Small molecules in brown adipose tissue of sedentary adult female F344 rats (reversed-phase LC-MS, negative mode)

Brown adipose tissue is a thermogenic fat depot whose mitochondria burn fatty acids to produce heat. This tissue was taken from adult female Fischer 344 rats that served as sedentary controls in an eight-week treadmill endurance training study; the controls were placed on a stationary treadmill on a schedule similar to that of the trained animals. Metabolites were extracted from powdered tissue and measured by untargeted reversed-phase liquid chromatography–mass spectrometry in negative ion mode, which favours acidic compounds such as fatty acids, organic acids and conjugated bile acids.

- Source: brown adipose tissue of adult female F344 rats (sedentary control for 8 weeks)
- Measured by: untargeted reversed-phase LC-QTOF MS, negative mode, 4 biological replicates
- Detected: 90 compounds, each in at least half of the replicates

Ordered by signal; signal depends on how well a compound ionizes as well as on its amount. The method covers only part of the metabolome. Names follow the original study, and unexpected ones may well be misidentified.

| Rank | Compound |
| --- | --- |
| 1 | AMP |
| 2 | FA 20:4 |
| 3 | FA 18:1 |
| 4 | FA 18:2 |
| 5 | Taurine |
| 6 | FA 16:0 |
| 7 | FA 18:0 |
| 8 | FA 16:1 |
| 9 | FA 20:3 |
| 10 | FA 22:6 |
| 11 | FA 22:4 |
| 12 | FA 20:1 |
| 13 | FA 18:3 |
| 14 | FA 20:2 |
| 15 | EPA |
| 16 | FA 14:0 |
| 17 | FA 22:5 |
| 18 | Taurocholic acid |
| 19 | Uric acid |
| 20 | Lactic acid |
| 21 | FA 19:1 |
| 22 | Citric acid |
| 23 | Phenylalanine |
| 24 | FA 16:0;O |
| 25 | FA 22:3 |
| 26 | Tryptophan |
| 27 | Succinic acid |
| 28 | FA 14:1 |
| 29 | FA 17:0 |
| 30 | Glutamic acid |
| 31 | Tauro-alpha-muricholic acid |
| 32 | Tauro-alpha-muricholic acid or Tauro-beta-muricholic acid |
| 33 | Tyrosine |
| 34 | FA 14:0;O |
| 35 | FA 20:0 |
| 36 | Taurohyocholic acid |
| 37 | Glycocholic acid |
| 38 | Glycohyocholic acid |
| 39 | Tauromuricholic acid |
| 40 | FA 18:4 |
| 41 | FA 15:0 |
| 42 | FA 12:0;O |
| 43 | Glutamine |
| 44 | Uridine |
| 45 | FA 14:2 |
| 46 | Malic acid |
| 47 | Sphingosine 1-phosphate |
| 48 | FA 24:1 |
| 49 | FA 12:0 |
| 50 | Hippuric acid |
| 51 | 3-Hydroxybutyric acid |
| 52 | 2-Hydroxybutyric acid |
| 53 | Cholic acid |
| 54 | Xanthosine |
| 55 | alpha-Muricholic acid |
| 56 | Histidine |
| 57 | FA 17:1;O2 |
| 58 | Deoxycholic acid |
| 59 | Aspartic acid |
| 60 | FA 12:1;O2 |
| 61 | Glycochenodeoxycholic acid |
| 62 | cis-Aconitic acid |
| 63 | FA 24:0 |
| 64 | Serine |
| 65 | Kynurenic acid |
| 66 | Taurohyodeoxycholic acid |
| 67 | Chenodeoxycholic acid |
| 68 | Ursodeoxycholic acid |
| 69 | gamma-Glutamylisoleucine |
| 70 | gamma-Glutamylleucine |
| 71 | FA 10:0;O |
| 72 | Hydroxyphenyllactic acid |
| 73 | Glycodeoxycholic acid |
| 74 | beta-Muricholic acid |
| 75 | FA 22:0 |
| 76 | Glycoursodeoxycholic acid |
| 77 | Glutaric acid |
| 78 | Glycohyodeoxycholic acid |
| 79 | Indoleacrylic acid |
| 80 | Hydroxyindoleacetic acid |
| 81 | Indolelactic acid |
| 82 | N-Acetylleucine |
| 83 | Tauroursodeoxycholic acid |
| 84 | 4-Methyl-2-oxopentanoic acid |
| 85 | Hyodeoxycholic acid |
| 86 | FA 8:0;O |
| 87 | Suberic acid |
| 88 | 3-Methyl-2-oxopentanoic acid |
| 89 | N-Acetylphenylalanine |
| 90 | Phenyllactic acid |

Free fatty acids such as arachidonic, oleic, linoleic, palmitic and stearic acid dominate the signal, alongside AMP and taurine; in a lipid-storing tissue some of the free fatty acid may come from triglyceride breakdown during handling. Taurine- and glycine-conjugated bile acids, including taurocholic and tauromuricholic acids, most likely reflect circulating blood in this well-vascularised tissue.